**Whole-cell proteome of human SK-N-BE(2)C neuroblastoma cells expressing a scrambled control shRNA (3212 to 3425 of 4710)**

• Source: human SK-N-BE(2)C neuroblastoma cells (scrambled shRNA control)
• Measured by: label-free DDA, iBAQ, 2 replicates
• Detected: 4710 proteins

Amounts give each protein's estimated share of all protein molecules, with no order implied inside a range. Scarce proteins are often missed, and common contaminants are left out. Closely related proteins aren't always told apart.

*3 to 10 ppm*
• Alanine--tRNA ligase, mitochondrial (AARS2)
• Iron-sulfur clusters transporter ABCB7, mitochondrial (ABCB7)
• Abl interactor 1 (ABI1)
• Short/branched chain specific acyl-CoA dehydrogenase, mitochondrial (ACADSB)
• Lysosomal acid phosphatase (ACP2)
• Actin-related protein 5 (ACTR5)
• Aminoacylase-1 (ACY1)
• Disintegrin and metalloproteinase domain-containing protein 22 (ADAM22)
• Beta-adducin (ADD2)
• Anaphase-promoting complex subunit 5 (ANAPC5)
• Ankyrin repeat domain-containing protein 54 (ANKRD54)
• Amyloid beta precursor like protein 2 (APLP2)
• DCC-interacting protein 13-alpha (APPL1)
• ADP-ribosylation factor GTPase-activating protein 2 (ARFGAP2)
• Rho GTPase-activating protein 1 (ARHGAP1)
• Atlastin-3 (ATL3)
• ATPase inhibitor, mitochondrial (ATP5IF1)
• Aurora kinase B (AURKB)
• Bromodomain-containing protein 3 (BRD3)
• Bromodomain-containing protein 4 (BRD4)
• UPF0598 protein C8orf82 (C8orf82)
• Calpain-1 catalytic subunit (CAPN1)
• Coiled-coil domain-containing protein 50 (CCDC50)
• G1/S-specific cyclin-D1 (CCND1)
• Cyclin-T1 (CCNT1)
• Cell division cycle protein 27 homolog (CDC27)
• Cdc42 effector protein 3 (CDC42EP3)
• Cell division cycle-associated protein 3 (CDCA3)
• Borealin (CDCA8)
• CDKN2A-interacting protein (CDKN2AIP)
• Ceramide synthase 6 (CERS6)
• Cilia- and flagella-associated protein 298 (CFAP298)
• MICOS complex subunit MIC25 (CHCHD6)
• Clusterin (CLU)
• Cytochrome c oxidase assembly protein COX11, mitochondrial (COX11)
• Carboxypeptidase D (CPD)
• Protein disulfide isomerase CRELD2 (CRELD2)
• Transcriptional repressor CTCF (CTCF)
• Cullin-4B (CUL4B)
• Protein CUSTOS (CUSTOS)
• Deoxycytidylate deaminase (DCTD)
• Putative hydrolase DDAH2 (DDAH2)
• Protein DDI1 homolog 2 (DDI2)
• Disco-interacting protein 2 homolog B (DIP2B)
• Disks large homolog 1 (DLG1)
• DnaJ homolog subfamily C member 1 (DNAJC1)
• Dynamin-1 (DNM1)
• Deoxynucleotidyltransferase terminal-interacting protein 1 (DNTTIP1)
• tRNA-dihydrouridine(47) synthase [NAD(P)(+)]-like (DUS3L)
• Transcription factor COE3 (EBF3)
• ER degradation-enhancing alpha-mannosidase-like protein 3 (EDEM3)
• Early endosome antigen 1 (EEA1)
• Elongator complex protein 2 (ELP2)
• Autotaxin (ENPP2)
• ELKS/Rab6-interacting/CAST family member 1 (ERC1)
• 3'-5' exoribonuclease 1 (ERI1)
• Electron transfer flavoprotein-ubiquinone oxidoreductase, mitochondrial (ETFDH)
• Exocyst complex component 7 (EXOC7)
• Protein FAM133B (FAM133B/FAM133A)
• F-box/LRR-repeat protein 12 (FBXL12)
• F-box only protein 30 (FBXO30)
• Ketosamine-3-kinase (FN3KRP)
• Protein farnesyltransferase subunit beta (FNTB)
• Ferritin light chain (FTL)
• Glutathione hydrolase 7 (GGT7)
• GMP reductase 2 (GMPR2)
• Guanine nucleotide-binding protein G(i) subunit alpha-2 (GNAI2)
• Glucosamine-6-phosphate deaminase 2 (GNPDA2)
• Golgin subfamily A member 3 (GOLGA3)
• Golgin subfamily A member 7 (GOLGA7)
• Golgi-associated PDZ and coiled-coil motif-containing protein (GOPC)
• G-protein-signaling modulator 1 (GPSM1)
• Transcription initiation factor IIB (GTF2B)
• Glycogen [starch] synthase, muscle (GYS1)
• HAUS augmin-like complex subunit 6 (HAUS6)
• Hydroxymethylglutaryl-CoA lyase, mitochondrial (HMGCL)
• Integrator complex subunit 15 (INTS15)
• Integrator complex subunit 7 (INTS7)
• Importin-8 (IPO8)
• Iron-sulfur cluster assembly 2 homolog, mitochondrial (ISCA2)
• Integrin beta-5 (ITGB5)
• Integral membrane protein 2B (ITM2B)
• Junctional adhesion molecule C (JAM3)
• Voltage-gated potassium channel subunit beta-2 (KCNAB2)
• BTB/POZ domain-containing protein KCTD15 (KCTD15)
• Kinetochore-associated protein 1 (KNTC1)
• GTPase KRas (KRAS)
• Lysosome-associated membrane glycoprotein 2 (LAMP2)
• La-related protein 4B (LARP4B)
• Low-density lipoprotein receptor (LDLR)
• Leucine-rich repeat and calponin homology domain-containing protein 2 (LRCH2)
• Leucine-rich repeat-containing protein 57 (LRRC57)
• Limbic system-associated membrane protein (LSAMP)
• Microtubule-actin cross-linking factor 1, isoforms 1/2/3/4/5 (MACF1)
• Melanoma-associated antigen D1 (MAGED1)
• m-AAA protease-interacting protein 1, mitochondrial (MAIP1)
• Microtubule-associated protein 1S (MAP1S)
• MAP7 domain-containing protein 1 (MAP7D1)
• MAP/microtubule affinity-regulating kinase 3 (MARK3)
• Mediator of RNA polymerase II transcription subunit 15 (MED15)
• Mediator of RNA polymerase II transcription subunit 20 (MED20)
• Mediator of RNA polymerase II transcription subunit 9 (MED9)
• 7SK snRNA methylphosphate capping enzyme (MEPCE)
• Transport and Golgi organization protein 1 homolog (MIA3)
• Calcium uptake protein 1, mitochondrial (MICU1)
• Myeloid leukemia factor 2 (MLF2)
• Molybdopterin synthase catalytic subunit (MOCS2)
• Mitochondrial transcription rescue factor 1 (MTRES1)
• Unconventional myosin-IXb (MYO9B)
• Beta-soluble NSF attachment protein (NAPB)
• Nibrin (NBN)
• Condensin-2 complex subunit H2 (NCAPH2)
• Nuclear receptor coactivator 7 (NCOA7)
• Protein NDRG1 (NDRG1)
• Serine/threonine-protein kinase Nek9 (NEK9)
• Nuclear envelope integral membrane protein 1 (NEMP1)
• NHS-like protein 2 (NHSL2)
• Protein N-terminal glutamine amidohydrolase (NTAQ1)
• Nucleobindin-2 (NUCB2)
• Acyl-coenzyme A diphosphatase NUDT19 (NUDT19)
• Deubiquitinase OTUD6B (OTUD6B)
• 3-oxoacyl-[acyl-carrier-protein] synthase, mitochondrial (OXSM)
• Poly [ADP-ribose] polymerase 2 (PARP2)
• Protein polybromo-1 (PBRM1)
• Pre-B-cell leukemia transcription factor 3 (PBX3)
• Procollagen C-endopeptidase enhancer 1 (PCOLCE)
• Peptide deformylase, mitochondrial (PDF)
• [Pyruvate dehydrogenase (acetyl-transferring)] kinase isozyme 1, mitochondrial (PDK1)
• Xaa-Pro dipeptidase (PEPD)
• Peroxisomal biogenesis factor 19 (PEX19)
• Geranylgeranyl transferase type-1 subunit beta (PGGT1B)
• Phosphatidylinositol 4-kinase type 2-alpha (PI4K2A)
• GPI-anchor transamidase component PIGT (PIGT)
• Plastin-1 (PLS1)
• Plexin-B2 (PLXNB2)
• Peptidylprolyl isomerase domain and WD repeat-containing protein 1 (PPWD1)
• Homologous-pairing protein 2 homolog (PSMC3IP)
• Protein prenyltransferase alpha subunit repeat-containing protein 1 (PTAR1)
• Peptidyl-tRNA hydrolase (PTRH1)
• Queuosine 5'-phosphate N-glycosylase/hydrolase (QNG1)
• Glutamyl-tRNA(Gln) amidotransferase subunit A, mitochondrial (QRSL1)
• Ras-related protein Rab-24 (RAB24)
• Ras-related protein Rab-8B (RAB8B)
• Ras-related protein Rab-9A (RAB9A)
• Geranylgeranyl transferase type-2 subunit alpha (RABGGTA)
• RNA-binding protein 12B (RBM12B)
• Recombining binding protein suppressor of hairless (RBPJ)
• Telomere-associated protein RIF1 (RIF1)
• RNA polymerase II-associated protein 1 (RPAP1)
• Ribosomal protein S6 kinase beta-1 (RPS6KB1)
• Ras-related GTP-binding protein A (RRAGA)
• Ras-related GTP-binding protein C (RRAGC)
• Reticulon-3 (RTN3)
• SR-related and CTD-associated factor 8 (SCAF8)
• Protein SCO1 homolog, mitochondrial (SCO1)
• Protein SDA1 homolog (SDAD1)
• Splicing regulator SDE2 (SDE2)
• Protein transport protein Sec16A (SEC16A)
• Protein transport protein Sec24A (SEC24A)
• Seizure 6-like protein (SEZ6L)
• SLAIN motif-containing protein 2 (SLAIN2)
• Zinc transporter 7 (SLC30A7)
• Solute carrier family 35 member F6 (SLC35F6)
• Mothers against decapentaplegic homolog 9 (SMAD9)
• Histone-lysine N-methyltransferase SMYD3 (SMYD3)
• StAR-related lipid transfer protein 4 (STARD4)
• Stathmin-3 (STMN3)
• Striatin-4 (STRN4)
• Dolichyl-diphosphooligosaccharide--protein glycosyltransferase subunit STT3B (STT3B)
• Syntaxin-1A (STX1A)
• Polycomb protein SUZ12 (SUZ12)
• Pre-mRNA-splicing factor SYF2 (SYF2)
• Transcriptional adapter 1 (TADA1)
• TATA box-binding protein-like 1 (TBPL1)
• Tuftelin-interacting protein 11 (TFIP11)
• THAP domain-containing protein 11 (THAP11)
• Transmembrane protein 106B (TMEM106B)
• Putative divalent cation/proton antiporter TMEM165 (TMEM165)
• Transmembrane protein 201 (TMEM201)
• Transmembrane protein 209 (TMEM209)
• TOX high mobility group box family member 4 (TOX4)
• Trophoblast glycoprotein-like (TPBGL)
• Tripeptidyl-peptidase 1 (TPP1)
• tRNA (uracil-5-)-methyltransferase homolog A (TRMT2A)
• Pseudouridylate synthase TRUB2, mitochondrial (TRUB2)
• TSC22 domain family protein 2 (TSC22D2)
• tRNA-splicing endonuclease subunit Sen34 (TSEN34)
• TELO2-interacting protein 1 homolog (TTI1)
• Gamma-tubulin complex component 2 (TUBGCP2)
• Thioredoxin domain-containing protein 9 (TXNDC9)
• UDP-N-acetylhexosamine pyrophosphorylase (UAP1)
• Ubiquitin-conjugating enzyme E2 J2 (UBE2J2)
• Ubiquitin-conjugating enzyme E2 Q1 (UBE2Q1)
• Ubiquitin conjugation factor E4 A (UBE4A)
• Upstream-binding protein 1 (UBP1)
• Unhealthy ribosome biogenesis protein 2 homolog (URB2)
• Unconventional prefoldin RPB5 interactor 1 (URI1)
• Protein VAC14 homolog (VAC14)
• Guanine nucleotide exchange factor VAV2 (VAV2)
• Vacuolar protein-sorting-associated protein 36 (VPS36)
• Vacuolar protein sorting-associated protein 37B (VPS37B)
• Actin nucleation-promoting factor WASL (WASL)
• WD repeat-containing protein 11 (WDR11)
• WD repeat-containing protein 41 (WDR41)
• WD repeat domain phosphoinositide-interacting protein 3 (WDR45B)
• WD repeat-containing protein 55 (WDR55)
• Xaa-Pro aminopeptidase 3 (XPNPEP3)
• DNA repair protein XRCC4 (XRCC4)
• Protein YIPF3 (YIPF3)
• AN1-type zinc finger protein 1 (ZFAND1)
• Zinc finger matrin-type protein 2 (ZMAT2)
• Zinc finger protein 148 (ZNF148)
• Zinc finger protein 346 (ZNF346)
• Zinc finger protein 706 (ZNF706)